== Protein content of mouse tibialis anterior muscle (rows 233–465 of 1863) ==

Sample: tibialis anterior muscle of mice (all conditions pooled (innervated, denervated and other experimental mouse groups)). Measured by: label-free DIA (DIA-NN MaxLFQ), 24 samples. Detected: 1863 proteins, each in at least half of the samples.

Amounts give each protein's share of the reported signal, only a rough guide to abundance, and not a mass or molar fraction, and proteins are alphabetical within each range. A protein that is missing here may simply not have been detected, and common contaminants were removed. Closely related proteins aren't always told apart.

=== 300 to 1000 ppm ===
Voltage-dependent calcium channel subunit alpha-2/delta-1 (Cacna2d1) [O08532]; F-actin-capping protein subunit beta (Capzb) [P47757]; Carboxylesterase 1C (Ces1c) [P23953]; Collagen alpha-1(VI) chain (Col6a1) [Q04857]; Cytochrome c oxidase subunit 7A2, mitochondrial (Cox7a2) [P48771]; 2,4-dienoyl-CoA reductase [(3E)-enoyl-CoA-producing], mitochondrial (Decr1) [Q9CQ62]; Fructose-1,6-bisphosphatase isozyme 2 (Fbp2) [P70695]; Peptidyl-prolyl cis-trans isomerase FKBP1A (Fkbp1a) [P26883]; Protein-cysteine N-palmitoyltransferase HHAT-like protein (Hhatl) [Q9D1G3]; High mobility group protein B1 (Hmgb1) [P63158]; Myosin-3 (Myh3) [P13541]; NADH dehydrogenase [ubiquinone] iron-sulfur protein 5 (Ndufs5) [Q99LY9]; NADH dehydrogenase [ubiquinone] flavoprotein 1, mitochondrial (Ndufv1) [Q91YT0]; Obscurin (Obscn) [A2AAJ9]; Protein-arginine deiminase type-2 (Padi2) [Q08642].
Protein-L-isoaspartate(D-aspartate) O-methyltransferase (Pcmt1) [P23506]; Prolargin (Prelp) [Q9JK53]; Transcriptional activator protein Pur-alpha (Pura) [P42669]; Radixin (Rdx) [P26043]; Small ribosomal subunit protein eS7 (Rps7) [P62082]; SH3 domain-binding glutamic acid-rich protein (Sh3bgr) [Q9WUZ7]; Tripartite motif-containing protein 72 (Trim72) [Q1XH17].

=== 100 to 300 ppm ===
Short-chain specific acyl-CoA dehydrogenase, mitochondrial (Acads) [Q07417]; Acyl-coenzyme A thioesterase 13 (Acot13) [Q9CQR4]; Acyl-coenzyme A thioesterase 2, mitochondrial (Acot2) [Q9QYR9]; Long-chain-fatty-acid--CoA ligase 1 (Acsl1) [P41216]; Actin, gamma-enteric smooth muscle (Actg2) [P63268]; Adenylosuccinate lyase (Adsl) [P54822]; Alpha-2-HS-glycoprotein (Ahsg) [P29699]; Aldo-keto reductase family 1 member B7 (Akr1b7) [P21300]; Aldose reductase-related protein 2 (Akr1b8) [P45377]; Aldehyde dehydrogenase, mitochondrial (Aldh2) [P47738]; Delta-1-pyrroline-5-carboxylate dehydrogenase, mitochondrial (Aldh4a1) [Q8CHT0]; Ankyrin repeat domain-containing protein 2 (Ankrd2) [Q9WV06]; Acidic leucine-rich nuclear phosphoprotein 32 family member A (Anp32a) [O35381]; Annexin A11 (Anxa11) [P97384]; Annexin A5 (Anxa5) [P48036]; Annexin A7 (Anxa7) [Q07076]; Apolipoprotein A-IV (Apoa4) [P06728]; MICOS complex subunit Mic26 (Apoo) [Q9DCZ4]; Asporin (Aspn) [Q99MQ4]; Outer mitochondrial transmembrane helix translocase (Atad1) [Q9D5T0]; Atlastin-2 (Atl2) [Q6PA06]; Sodium/potassium-transporting ATPase subunit alpha-2 (Atp1a2) [Q6PIE5]; ATP synthase F(0) complex subunit e, mitochondrial (Atp5me) [Q06185]; ATP synthase F(0) complex subunit j, mitochondrial (Atp5mj) [P56379]; BAG family molecular chaperone regulator 3 (Bag3) [Q9JLV1]; Branched-chain-amino-acid aminotransferase, mitochondrial (Bcat2) [O35855]; Biglycan (Bgn) [P28653]; Myc box-dependent-interacting protein 1 (Bin1) [O08539].
eIF5-mimic protein 1 (Bzw2) [Q2L4X1]; Complement component 1 Q subcomponent-binding protein, mitochondrial (C1qbp) [O35658]; Calcium/calmodulin-dependent protein kinase type II subunit gamma (Camk2g) [Q923T9]; Calsequestrin-2 (Casq2) [O09161]; Caveolae-associated protein 2 (Cavin2) [Q63918]; Carbonyl reductase [NADPH] 1 (Cbr1) [P48758]; T-complex protein 1 subunit beta (Cct2) [P80314]; T-complex protein 1 subunit epsilon (Cct5) [P80316]; Collagen alpha-1(XII) chain (Col12a1) [Q60847]; Collagen alpha-2(VI) chain (Col6a2) [Q02788]; Ubiquinone biosynthesis monooxygenase COQ6, mitochondrial (Coq6) [Q8R1S0]; Atypical kinase COQ8A, mitochondrial (Coq8a) [Q60936]; Cytochrome c oxidase subunit 5B, mitochondrial (Cox5b) [P19536]; Cytochrome c oxidase subunit 7C, mitochondrial (Cox7c) [P17665]; Mast cell carboxypeptidase A (Cpa3) [P15089]; Carnitine O-palmitoyltransferase 1, muscle isoform (Cpt1b) [Q924X2]; Carnitine O-acetyltransferase (Crat) [P47934]; Cathepsin B (Ctsb) [P10605]; Cathepsin D (Ctsd) [P18242]; Cytochrome b5 type B (Cyb5b) [Q9CQX2]; Dystrophin (Dmd) [P11531]; Dual specificity protein phosphatase 3 (Dusp3) [Q9D7X3]; Dynein light chain 2, cytoplasmic (Dynll2) [Q9D0M5]; EH domain-containing protein 2 (Ehd2) [Q8BH64]; Eukaryotic initiation factor 4A-I (Eif4a1) [P60843]; Elongin-C (Eloc) [P83940]; Gamma-enolase (Eno2) [P17183]; Protein FAM162A (Fam162a) [Q9D6U8].
Fibrillin-1 (Fbn1) [Q61554]; Fibrinogen alpha chain (Fga) [E9PV24]; Fibrinogen gamma chain (Fgg) [Q8VCM7]; Fumarate hydratase, mitochondrial (Fh) [P97807]; Peptidyl-prolyl cis-trans isomerase FKBP3 (Fkbp3) [Q62446]; Ferritin heavy chain (Fth1) [P09528]; RNA-binding protein FXR1 (Fxr1) [Q61584]; Glyceraldehyde-3-phosphate dehydrogenase, testis-specific (Gapdhs) [Q64467]; Glutamine amidotransferase-like class 1 domain-containing protein 3, mitochondrial (Gatd3) [Q9D172]; 1,4-alpha-glucan-branching enzyme (Gbe1) [Q9D6Y9]; Vitamin D-binding protein (Gc) [P21614]; Rab GDP dissociation inhibitor beta (Gdi2) [Q61598]; Glutaredoxin-1 (Glrx) [Q9QUH0]; GMP reductase 1 (Gmpr) [Q9DCZ1]; Guanine nucleotide-binding protein G(s) subunit alpha isoforms short (Gnas) [P63094]; Guanine nucleotide-binding protein G(I)/G(S)/G(T) subunit beta-2 (Gnb2) [P62880]; Glycerol-3-phosphate dehydrogenase, mitochondrial (Gpd2) [Q64521]; Glutathione peroxidase 1 (Gpx1) [P11352]; Phospholipid hydroperoxide glutathione peroxidase GPX4 (Gpx4) [O70325]; Glutathione S-transferase Mu 2 (Gstm2) [P15626]; Glutathione S-transferase omega-1 (Gsto1) [O09131]; Glycogen [starch] synthase, muscle (Gys1) [Q9Z1E4]; Histone H2A.Z (H2az1/H2az2) [P0C0S6]; Hydroxyacyl-coenzyme A dehydrogenase, mitochondrial (Hadh) [Q61425]; Histidine--tRNA ligase, cytoplasmic (Hars1) [Q61035]; 3-hydroxyisobutyrate dehydrogenase, mitochondrial (Hibadh) [Q99L13]; Hexokinase-2 (Hk2) [O08528]; 3-hydroxyacyl-CoA dehydrogenase type-2 (Hsd17b10) [O08756].
Heat shock protein HSP 90-alpha (Hsp90aa1) [P07901]; Stress-70 protein, mitochondrial (Hspa9) [P38647]; Heat shock protein beta-2 (Hspb2) [Q99PR8]; 60 kDa heat shock protein, mitochondrial (Hspd1) [P63038]; Isovaleryl-CoA dehydrogenase, mitochondrial (Ivd) [Q9JHI5]; Junctophilin-2 (Jph2) [Q9ET78]; Junctional sarcoplasmic reticulum protein 1 (Jsrp1) [Q3MI48]; Kelch-like protein 40 (Klhl40) [Q9D783]; Laminin subunit alpha-2 (Lama2) [Q60675]; Laminin subunit beta-2 (Lamb2) [Q61292]; Laminin subunit gamma-1 (Lamc1) [P02468]; LIM and cysteine-rich domains protein 1 (Lmcd1) [Q8VEE1]; Lon protease homolog, mitochondrial (Lonp1) [Q8CGK3]; Lipopolysaccharide-responsive and beige-like anchor protein (Lrba) [Q9ESE1]; Alpha-2-macroglobulin receptor-associated protein (Lrpap1) [P55302]; Leucine-rich repeat-containing protein 66 (Lrrc66) [Q8K0B3]; Lumican (Lum) [P51885]; ADP-ribose glycohydrolase MACROD1 (Macrod1) [Q922B1]; Dual specificity mitogen-activated protein kinase kinase 1 (Map2k1) [P31938]; NADP-dependent malic enzyme (Me1) [P06801]; MICOS complex subunit MIC13 (Micos13) [Q8R404]; Mitochondrial pyruvate carrier 2 (Mpc2) [Q9D023]; Mitochondrial carrier homolog 2 (Mtch2) [Q791V5]; Myosin-6 (Myh6) [Q02566]; Myosin regulatory light chain 12B (Myl12b) [Q3THE2]; Myosin regulatory light chain 2, ventricular/cardiac muscle isoform (Myl2) [P51667]; Myosin light polypeptide 6 (Myl6) [Q60605]; Myosin light chain kinase 2, skeletal/cardiac muscle (Mylk2) [Q8VCR8].
Myozenin-2 (Myoz2) [Q9JJW5]; Nascent polypeptide-associated complex subunit alpha, muscle-specific form (Naca) [P70670]; Nucleosome assembly protein 1-like 4 (Nap1l4) [Q78ZA7]; NAD(P)H-hydrate epimerase (Naxe) [Q8K4Z3]; NADH dehydrogenase [ubiquinone] 1 alpha subcomplex subunit 13 (Ndufa13) [Q9ERS2]; NADH dehydrogenase [ubiquinone] 1 alpha subcomplex subunit 5 (Ndufa5) [Q9CPP6]; NADH dehydrogenase [ubiquinone] 1 alpha subcomplex subunit 7 (Ndufa7) [Q9Z1P6]; NADH dehydrogenase [ubiquinone] 1 beta subcomplex subunit 10 (Ndufb10) [Q9DCS9]; NADH dehydrogenase [ubiquinone] 1 beta subcomplex subunit 3 (Ndufb3) [Q9CQZ6]; NADH dehydrogenase [ubiquinone] 1 beta subcomplex subunit 5, mitochondrial (Ndufb5) [Q9CQH3]; NADH dehydrogenase [ubiquinone] 1 beta subcomplex subunit 7 (Ndufb7) [Q9CR61]; NADH dehydrogenase [ubiquinone] 1 beta subcomplex subunit 8, mitochondrial (Ndufb8) [Q9D6J5]; NADH dehydrogenase [ubiquinone] iron-sulfur protein 8, mitochondrial (Ndufs8) [Q8K3J1]; LIM zinc-binding domain-containing Nebulette (Nebl) [Q9DC07]; Ubiquitin-like protein NEDD8 (Nedd8) [P29595]; Nidogen-1 (Nid1) [P10493]; Nucleoside diphosphate kinase A (Nme1) [P15532]; Nucleolar protein 3 (Nol3) [Q9D1X0]; Puromycin-sensitive aminopeptidase (Npepps) [Q11011]; Ornithine aminotransferase, mitochondrial (Oat) [P29758]; Mimecan (Ogn) [Q62000]; Ubiquitin thioesterase OTUB1 (Otub1) [Q7TQI3]; Succinyl-CoA:3-ketoacid coenzyme A transferase 1, mitochondrial (Oxct1) [Q9D0K2]; Protein disulfide-isomerase (P4hb) [P09103]; Protein kinase C and casein kinase II substrate protein 3 (Pacsin3) [Q99JB8]; Pre-B-cell leukemia transcription factor-interacting protein 1 (Pbxip1) [Q3TVI8]; Propionyl-CoA carboxylase alpha chain, mitochondrial (Pcca) [Q91ZA3]; Protein disulfide-isomerase A3 (Pdia3) [P27773].
PDZ and LIM domain protein 3 (Pdlim3) [O70209]; [Pyruvate dehydrogenase [acetyl-transferring]]-phosphatase 1, mitochondrial (Pdp1) [Q3UV70]; Profilin-1 (Pfn1) [P62962]; Phosphoglycerate mutase 1 (Pgam1) [Q9DBJ1]; 6-phosphogluconate dehydrogenase, decarboxylating (Pgd) [Q9DCD0]; Glycerol-3-phosphate phosphatase (Pgp) [Q8CHP8]; Prohibitin-2 (Phb2) [O35129]; Phosphorylase b kinase regulatory subunit alpha, skeletal muscle isoform (Phka1) [P18826]; Phosphorylase b kinase gamma catalytic chain, skeletal muscle/heart isoform (Phkg1) [P07934]; Pyridoxal phosphate homeostasis protein (Plpbp) [Q9Z2Y8]; Peptidyl-prolyl cis-trans isomerase A (Ppia) [P17742]; Protein phosphatase 1B (Ppm1b) [P36993]; Serine/threonine-protein phosphatase PP1-beta catalytic subunit (Ppp1cb) [P62141]; Peroxiredoxin-2 (Prdx2) [Q61171]; Peroxiredoxin-6 (Prdx6) [O08709]; cAMP-dependent protein kinase catalytic subunit alpha (Prkaca) [P05132]; cAMP-dependent protein kinase type II-alpha regulatory subunit (Prkar2a) [P12367]; Ribose-phosphate pyrophosphokinase 1 (Prps1) [Q9D7G0]; Proline-rich protein 33 (Prr33) [Q8C494]; Protein PRRC2C (Prrc2c) [Q3TLH4]; Prosaposin (Psap) [Q61207]; Proteasome subunit alpha type-5 (Psma5) [Q9Z2U1]; Proteasome subunit alpha type-6 (Psma6) [Q9QUM9]; Proteasome subunit beta type-5 (Psmb5) [O55234]; 26S proteasome regulatory subunit 7 (Psmc2) [P46471]; Ras-related protein Rab-2A (Rab2a) [P53994]; Ras-related protein Rab-5B (Rab5b) [P61021]; Small ribosomal subunit protein RACK1 (Rack1) [P68040].
GTP-binding nuclear protein Ran (Ran) [P62827]; Transforming protein RhoA (Rhoa) [Q9QUI0]; Aminopeptidase B (Rnpep) [Q8VCT3]; Large ribosomal subunit protein eL8 (Rpl7a) [P12970]; Small ribosomal subunit protein uS8 (Rps15a) [P62245]; Small ribosomal subunit protein uS9 (Rps16) [P14131]; Small ribosomal subunit protein uS13 (Rps18) [P62270]; Small ribosomal subunit protein eS4 (Rps4x) [P62702]; Small ribosomal subunit protein uS2 (Rpsa) [P14206]; Ras suppressor protein 1 (Rsu1) [Q01730]; Reticulon-2 (Rtn2) [O70622]; Sorting and assembly machinery component 50 homolog (Samm50) [Q8BGH2]; Small COPII coat GTPase SAR1B (Sar1b) [Q9CQC9]; Myotubularin-related protein 5 (Sbf1) [Q6ZPE2]; Serine protease inhibitor A3K (Serpina3k) [P07759]; Serpin B6 (Serpinb6) [Q60854]; Serpin H1 (Serpinh1) [P19324]; Alpha-sarcoglycan (Sgca) [P82350]; Small muscular protein (Smpx) [Q9DC77]; Spectrin beta chain, non-erythrocytic 1 (Sptbn1) [Q62261]; Hsc70-interacting protein (St13) [Q99L47]; SH3 and cysteine-rich domain-containing protein 3 (Stac3) [Q8BZ71]; Synemin (Synm) [Q70IV5]; Synaptopodin-2 (Synpo2) [Q91YE8]; Synaptophysin-like protein 2 (Sypl2) [O89104]; Transaldolase (Taldo1) [Q93092]; Telethonin (Tcap) [O70548]; T-complex protein 1 subunit alpha (Tcp1) [P11983].
Very-long-chain enoyl-CoA reductase (Tecr) [Q9CY27]; Protein-glutamine gamma-glutamyltransferase 2 (Tgm2) [P21981]; Fructose-2,6-bisphosphatase TIGAR (Tigar) [Q8BZA9]; Tropomodulin-1 (Tmod1) [P49813]; Translationally-controlled tumor protein (Tpt1) [P63028]; Transthyretin (Ttr) [P07309]; Elongation factor Tu, mitochondrial (Tufm) [Q8BFR5]; Thioredoxin (Txn) [P10639]; Ubiquitin-like modifier-activating enzyme 1 (Uba1) [Q02053]; Ubiquitin-conjugating enzyme E2 N (Ube2n) [P61089]; Vesicle-associated membrane protein-associated protein A (Vapa) [Q9WV55]; Vinculin (Vcl) [Q64727]; Vimentin (Vim) [P20152]; Tyrosine--tRNA ligase, cytoplasmic (Yars1) [Q91WQ3]; 14-3-3 protein beta/alpha (Ywhab) [Q9CQV8].